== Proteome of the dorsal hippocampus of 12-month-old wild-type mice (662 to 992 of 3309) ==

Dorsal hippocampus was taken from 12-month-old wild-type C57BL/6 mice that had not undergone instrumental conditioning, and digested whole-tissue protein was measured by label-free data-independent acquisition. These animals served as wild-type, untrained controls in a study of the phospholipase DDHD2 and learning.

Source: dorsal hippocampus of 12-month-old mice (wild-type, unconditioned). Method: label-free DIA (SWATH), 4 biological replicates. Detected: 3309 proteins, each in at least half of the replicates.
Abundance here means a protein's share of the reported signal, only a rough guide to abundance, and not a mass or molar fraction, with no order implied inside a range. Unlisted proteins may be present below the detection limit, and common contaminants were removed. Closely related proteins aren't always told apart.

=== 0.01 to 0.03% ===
Gene name	Description
2310061I04Rik	RIKEN cDNA 2310061I04 gene
Acat2	Acetyl-CoA acetyltransferase, cytosolic
Ace	Angiotensin-converting enzyme
Acly	ATP-citrate synthase
Acot7	Cytosolic acyl coenzyme A thioester hydrolase
Acot9	Acyl-coenzyme A thioesterase 9, mitochondrial
Acsbg1	Long-chain-fatty-acid--CoA ligase ACSBG1
Acyp1	Acylphosphatase-1
Adam22	Disintegrin and metalloproteinase domain-containing protein 22
Adsl	Adenylosuccinate lyase
Agrn	Agrin
Ahsa1	Activator of 90 kDa heat shock protein ATPase homolog 1
Ak3	GTP:AMP phosphotransferase AK3, mitochondrial
Akr1b8	Aldose reductase-related protein 2
Alad	Delta-aminolevulinic acid dehydratase
Aldh6a1	Methylmalonate-semialdehyde/malonate-semialdehyde dehydrogenase [acylating], mitochondrial
Aldh7a1	Alpha-aminoadipic semialdehyde dehydrogenase
Ank3	Ankyrin-3
Anxa2	Annexin A2
Anxa7	Annexin A7
Ap3d1	AP-3 complex subunit delta-1
Apex1	DNA repair nuclease/redox regulator APEX1
Appl1	DCC-interacting protein 13-alpha
Aqp4	Aquaporin-4
Arf3/Arf1	ADP-ribosylation factor 3
Arf6	ADP-ribosylation factor 6
Arfip2	Arfaptin-2
Arhgap44	Rho GTPase-activating protein 44
Arl3	ADP-ribosylation factor-like protein 3
Armc1	Armadillo repeat-containing protein 1
Arpc1a	Actin-related protein 2/3 complex subunit 1A
Atcay	Caytaxin
Atp5if1	ATPase inhibitor, mitochondrial
Atp5mg	ATP synthase F(0) complex subunit g, mitochondrial
Atp5pf	ATP synthase peripheral stalk subunit F6, mitochondrial
Atp6v1d	V-type proton ATPase subunit D
Auh	Methylglutaconyl-CoA hydratase, mitochondrial
Avl9	Late secretory pathway protein AVL9 homolog
Bag6	Large proline-rich protein BAG6
Basp1	Brain acid soluble protein 1
Blmh	Bleomycin hydrolase
Blvra	Biliverdin reductase A
Btbd17	BTB/POZ domain-containing protein 17
Btf3	Transcription factor BTF3
Ca14	Carbonic anhydrase 14
Cacna2d1	Voltage-dependent calcium channel subunit alpha-2/delta-1
Camk2g	Calcium/calmodulin-dependent protein kinase type II subunit gamma
Canx	Calnexin
Caprin1	Caprin-1
Capzb	F-actin-capping protein subunit beta
Ccar2	Cell cycle and apoptosis regulator protein 2
Ccny	Cyclin-Y
Cct6a	T-complex protein 1 subunit zeta
Cct8	T-complex protein 1 subunit theta
Cdc37	Hsp90 co-chaperone Cdc37
Cdc42	Cell division control protein 42 homolog
Cdh2	Cadherin-2
Cdipt	CDP-diacylglycerol--inositol 3-phosphatidyltransferase
Chmp3	Charged multivesicular body protein 3
Chmp7	Charged multivesicular body protein 7
Ckap5	Cytoskeleton-associated protein 5
Ckm	Creatine kinase M-type
Cnbp	CCHC-type zinc finger nucleic acid binding protein
Cntn2	Contactin-2
Cntnap1	Contactin-associated protein 1
Coasy	Bifunctional coenzyme A synthase
Cops8	COP9 signalosome complex subunit 8
Coro1a	Coronin-1A
Cpne4	Copine-4
Crmp1	Dihydropyrimidinase-related protein 1
Cstb	Cystatin-B
Ctbp1	C-terminal-binding protein 1
Ctnna1	Catenin alpha-1
Ctnnd2/Pkp4	Catenin delta-2
Ctsa	Lysosomal protective protein
Cul3	Cullin-3
Cyb5r3	NADH-cytochrome b5 reductase 3
Cygb	Cytoglobin
Dbn1	Drebrin
Dctn1	Dynactin subunit 1
Ddx5	Probable ATP-dependent RNA helicase DDX5
Dhrs1	Dehydrogenase/reductase SDR family member 1
Dld	Dihydrolipoyl dehydrogenase, mitochondrial
Dmtn	Dematin
Dmxl2	DmX-like protein 2
Dnajc5	DnaJ homolog subfamily C member 5
Dnajc6	Auxilin
Dnm1l	Dynamin-1-like protein
Dnpep	Aspartyl aminopeptidase
Dstn	Destrin
Echs1	Enoyl-CoA hydratase, mitochondrial
Eci1	Enoyl-CoA delta isomerase 1, mitochondrial
Eef1g	Elongation factor 1-gamma
Ehd1	EH domain-containing protein 1
Eif5	Eukaryotic translation initiation factor 5
Ephx2	Bifunctional epoxide hydrolase 2
Eri3	ERI1 exoribonuclease 3
Erlin2	Erlin-2
Exog	Nuclease EXOG, mitochondrial
Fasn	Fatty acid synthase
Fbxo2	F-box only protein 2
Fdps	Farnesyl pyrophosphate synthase
Fkbp2	Peptidyl-prolyl cis-trans isomerase FKBP2
Flot2	Flotillin-2
Fubp1	Far upstream element-binding protein 1
Gaa	Lysosomal alpha-glucosidase
Gabarapl2	Gamma-aminobutyric acid receptor-associated protein-like 2
Gabrg2	Gamma-aminobutyric acid receptor subunit gamma-2
Gamt	Guanidinoacetate N-methyltransferase
Ganab	Neutral alpha-glucosidase AB
Gja1	Gap junction alpha-1 protein
Gjc3	Gap junction gamma-3 protein
Gm11214	
Gnai1	Guanine nucleotide-binding protein G(i) subunit alpha-1
Gnb2	Guanine nucleotide-binding protein G(I)/G(S)/G(T) subunit beta-2
Gng3	Guanine nucleotide-binding protein G(I)/G(S)/G(O) subunit gamma-3
Gphn	Gephyrin
Gprin1	G protein-regulated inducer of neurite outgrowth 1
Gpx4	Phospholipid hydroperoxide glutathione peroxidase GPX4
Grcc10	Protein C10
Gspt1	Eukaryotic peptide chain release factor GTP-binding subunit ERF3A
Gsr	Glutathione reductase, mitochondrial
Gstk1	Glutathione S-transferase kappa 1
Guk1	Guanylate kinase
Gys1	Glycogen [starch] synthase, muscle
H2az1/H2az2	Histone H2A.Z
Hadh	Hydroxyacyl-coenzyme A dehydrogenase, mitochondrial
Hadhb	Trifunctional enzyme subunit beta, mitochondrial
Hcn1	Potassium/sodium hyperpolarization-activated cyclic nucleotide-gated channel 1
Hebp1	Heme-binding protein 1
Hepacam	Hepatic and glial cell adhesion molecule
Hint1	Adenosine 5'-monophosphoramidase HINT1
Hnrnpa3	Heterogeneous nuclear ribonucleoprotein A3
Hnrnpc	Heterogeneous nuclear ribonucleoproteins C1/C2
Hnrnpdl	Heterogeneous nuclear ribonucleoprotein D-like
Hnrnph2	Heterogeneous nuclear ribonucleoprotein H2
Hnrnpk	Heterogeneous nuclear ribonucleoprotein K
Hp1bp3	Heterochromatin protein 1-binding protein 3
Hprt1	Hypoxanthine-guanine phosphoribosyltransferase
Hspa5	Endoplasmic reticulum chaperone BiP
Htra1	Serine protease HTRA1
Huwe1	E3 ubiquitin-protein ligase HUWE1
Igbp1	Immunoglobulin-binding protein 1
Igsf8	Immunoglobulin superfamily member 8
Ilf2	Interleukin enhancer-binding factor 2
Immt	MICOS complex subunit Mic60
Itpa	Inosine triphosphate pyrophosphatase
Kcnab2	Voltage-gated potassium channel subunit beta-2
Khsrp	Far upstream element-binding protein 2
Kiaa0513	Uncharacterized protein KIAA0513
Kif5b	Kinesin-1 heavy chain
Lamp2	Lysosome-associated membrane glycoprotein 2
Lgals1	Galectin-1
Lilrb4b/Lilrb4a	Leukocyte immunoglobulin-like receptor subfamily B member 4B
Lonp1	Lon protease homolog, mitochondrial
Lrrc59	Leucine-rich repeat-containing protein 59
Lsp1	Lymphocyte-specific protein 1
Lxn	Latexin
Ly6h	Lymphocyte antigen 6H
Lynx1	Ly-6/neurotoxin-like protein 1
Lypla1	Acyl-protein thioesterase 1
Maob	Amine oxidase [flavin-containing] B
Map1lc3a	Microtubule-associated protein 1 light chain 3 alpha
Map2k4	Dual specificity mitogen-activated protein kinase kinase 4
Map7d1	MAP7 domain-containing protein 1
Mcts1	Malignant T-cell-amplified sequence 1
Mecr	Enoyl-[acyl-carrier-protein] reductase, mitochondrial
Mff	Mitochondrial fission factor
Micos13	MICOS complex subunit MIC13
Mpdu1	Mannose-P-dolichol utilization defect 1 protein
Mtch2	Mitochondrial carrier homolog 2
Mthfd1l	Monofunctional C1-tetrahydrofolate synthase, mitochondrial
Mtpn	Myotrophin
Mtx1	Metaxin-1
Myh14	Myosin-14
Myh9	Myosin-9
Nceh1	Neutral cholesterol ester hydrolase 1
Nckipsd	NCK-interacting protein with SH3 domain
Ncl	Nucleolin
Ncs1	Neuronal calcium sensor 1
Ncstn	Nicastrin
Ndufab1	Acyl carrier protein, mitochondrial
Ndufb7	NADH dehydrogenase [ubiquinone] 1 beta subcomplex subunit 7
Necap1	Adaptin ear-binding coat-associated protein 1
Nedd8	Ubiquitin-like protein NEDD8
Nfu1	NFU1 iron-sulfur cluster scaffold homolog, mitochondrial
Nln	Neurolysin, mitochondrial
Nmt1	Glycylpeptide N-tetradecanoyltransferase 1
Npepps	Puromycin-sensitive aminopeptidase
Nudc	Nuclear migration protein nudC
Nudt21	Cleavage and polyadenylation specificity factor subunit 5
Ociad1	OCIA domain-containing protein 1
Paics	Bifunctional phosphoribosylaminoimidazole carboxylase/phosphoribosylaminoimidazole succinocarboxamide synthetase
Pcdh1	Protocadherin 1
Pdcd6ip	Programmed cell death 6-interacting protein
Pde1b	Dual specificity calcium/calmodulin-dependent 3',5'-cyclic nucleotide phosphodiesterase 1B
Pdha1	Pyruvate dehydrogenase E1 component subunit alpha, somatic form, mitochondrial
Pdp1	[Pyruvate dehydrogenase [acetyl-transferring]]-phosphatase 1, mitochondrial
Pef1	Peflin
Pex19	Peroxisomal biogenesis factor 19
Pfkm	ATP-dependent 6-phosphofructokinase, muscle type
Pgam2/Pgam1	Phosphoglycerate mutase 2
Pgd	6-phosphogluconate dehydrogenase, decarboxylating
Pip4k2c	Phosphatidylinositol 5-phosphate 4-kinase type-2 gamma
Pip5k1c	Phosphatidylinositol 4-phosphate 5-kinase type-1 gamma
Pla2g15	Lysosomal phospholipase A and acyltransferase
Plbd2	Putative phospholipase B-like 2
Plcl1	Inactive phospholipase C-like protein 1
Ppid	Peptidyl-prolyl cis-trans isomerase D
Ppm1h	Protein phosphatase 1H
Ppp2r5e	Serine/threonine-protein phosphatase 2A 56 kDa regulatory subunit epsilon isoform
Ppp3cb	Serine/threonine-protein phosphatase 2B catalytic subunit beta isoform
Prdx2	Peroxiredoxin-2
Prdx3	Thioredoxin-dependent peroxide reductase, mitochondrial
Prkaca	cAMP-dependent protein kinase catalytic subunit alpha
Prkacb	cAMP-dependent protein kinase catalytic subunit beta
Prkar2b	cAMP-dependent protein kinase type II-beta regulatory subunit
Prkcb	Protein kinase C beta type
Prpf8	Pre-mRNA-processing-splicing factor 8
Prrt3	Proline-rich transmembrane protein 3
Prxl2a	Peroxiredoxin-like 2A
Psma7	Proteasome subunit alpha type-7
Psmb1	Proteasome subunit beta type-1
Psmc4	26S proteasome regulatory subunit 6B
Psmd2	26S proteasome non-ATPase regulatory subunit 2
Psmd5	26S proteasome non-ATPase regulatory subunit 5
Psmd8	26S proteasome non-ATPase regulatory subunit 8
Psme2	Proteasome activator complex subunit 2
Ptbp2	Polypyrimidine tract-binding protein 2
Ptges2	Prostaglandin E synthase 2
Ptpa	Serine/threonine-protein phosphatase 2A activator
Ptpmt1	Phosphatidylglycerophosphatase and protein-tyrosine phosphatase 1
Ptprz1	Receptor-type tyrosine-protein phosphatase zeta
Pygm	Glycogen phosphorylase, muscle form
Q91V76	Ester hydrolase C11orf54 homolog
Rab14	Ras-related protein Rab-14
Rab1a	Ras-related protein Rab-1A
Rab5c	Ras-related protein Rab-5C
Rab7a	Ras-related protein Rab-7a
Rac3/Rac1	Ras-related C3 botulinum toxin substrate 3
Rad21	Double-strand-break repair protein rad21 homolog
Ran	GTP-binding nuclear protein Ran
Rbm25	RNA-binding protein 25
Rbmxl1	RNA binding motif protein, X-linked-like-1
Rbp1	Retinol-binding protein 1
Reep2	Receptor expression-enhancing protein 2
Rftn2	Raftlin-2
Rgs6	Regulator of G-protein signaling 6
Rgs7	Regulator of G-protein signaling 7
Rmdn3	Regulator of microtubule dynamics protein 3
Rnh1	Ribonuclease inhibitor
Rpl10	Large ribosomal subunit protein uL16
Rpl13	Large ribosomal subunit protein eL13
Rplp0	Large ribosomal subunit protein uL10
Rplp2	Large ribosomal subunit protein P2
Rps3	Small ribosomal subunit protein uS3
Rsu1	Ras suppressor protein 1
Rtcb	RNA-splicing ligase RtcB homolog
Rufy3	Protein RUFY3
Sar1a	small monomeric GTPase
Scai	Protein SCAI
Scg2	Secretogranin-2
Sdr39u1	Epimerase family protein SDR39U1
Sec23ip	SEC23-interacting protein
Sepsecs	O-phosphoseryl-tRNA(Sec) selenium transferase
Septin11	Septin-11
Septin2	Septin-2
Septin6	Septin-6
Septin9	Septin-9
Sf1	Splicing factor 1
Sfpq	Splicing factor, proline- and glutamine-rich
Sgip1	SH3-containing GRB2-like protein 3-interacting protein 1
Slc12a9	Solute carrier family 12 member 9
Slc17a6	Vesicular glutamate transporter 2
Slc25a1	Tricarboxylate transport protein, mitochondrial
Slc25a10	Mitochondrial dicarboxylate carrier
Slc25a42	Mitochondrial coenzyme A transporter SLC25A42
Slc2a3	Solute carrier family 2, facilitated glucose transporter member 3
Slc6a17	Sodium-dependent neutral amino acid transporter SLC6A17
Smpdl3a	Cyclic GMP-AMP phosphodiesterase SMPDL3A
Snap29	Synaptosomal-associated protein 29
Snca	Alpha-synuclein
Snrpd3	Small nuclear ribonucleoprotein Sm D3
Spock1	Testican-1
Sptbn2	Spectrin beta chain
Sptbn4	Spectrin beta chain
Srcin1	SRC kinase signaling inhibitor 1
Srgap2	SLIT-ROBO Rho GTPase-activating protein 2
Sri	Sorcin
Ssb	Lupus La protein homolog
Stk24	Serine/threonine-protein kinase 24
Stk25	Serine/threonine-protein kinase 25
Stx12	Syntaxin-12
Surf4	Surfeit locus protein 4
Syngr1	Synaptogyrin-1
Syt7	Synaptotagmin-7
Tceal5	Transcription elongation factor A protein-like 5
Tfg	TFG protein
Tiprl	TIP41-like protein
Tjp1	Tight junction protein 1
Tmem11	Transmembrane protein 11, mitochondrial
Tmem167a	Protein kish-A
Tmem30a	Cell cycle control protein 50A
Tmod1	Tropomodulin-1
Tmx4	Thioredoxin-related transmembrane protein 4
Tnpo2	Transportin-2
Tomm20	Mitochondrial import receptor subunit TOM20 homolog
Tpm2	Tropomyosin beta chain
Tpt1	Translationally-controlled tumor protein
Trappc5	Trafficking protein particle complex subunit 5
Tsn	Translin
Tsnax	Translin-associated protein X
Tufm	Elongation factor Tu, mitochondrial
Txndc17	Thioredoxin domain-containing protein 17
Txnl1	Thioredoxin-like protein 1
Ube2d2b	Ubiquitin-conjugating enzyme E2 D2B
Ube2k	Ubiquitin-conjugating enzyme E2 K
Ubxn6	UBX domain-containing protein 6
Uchl3	Ubiquitin carboxyl-terminal hydrolase isozyme L3
Ugp2	UTP--glucose-1-phosphate uridylyltransferase
Usp14	Ubiquitin carboxyl-terminal hydrolase 14
Vamp3	Vesicle-associated membrane protein 3
Vars1	Valine--tRNA ligase
Vat1	Synaptic vesicle membrane protein VAT-1 homolog
Vat1l	Synaptic vesicle membrane protein VAT-1 homolog-like
Vbp1	Prefoldin subunit 3
Vgf	Neurosecretory protein VGF
Vkorc1l1	Vitamin K epoxide reductase complex subunit 1-like protein 1
Vps52	Vacuolar protein sorting-associated protein 52 homolog
Wars1	Tryptophan--tRNA ligase, cytoplasmic
Yars1	Tyrosine--tRNA ligase, cytoplasmic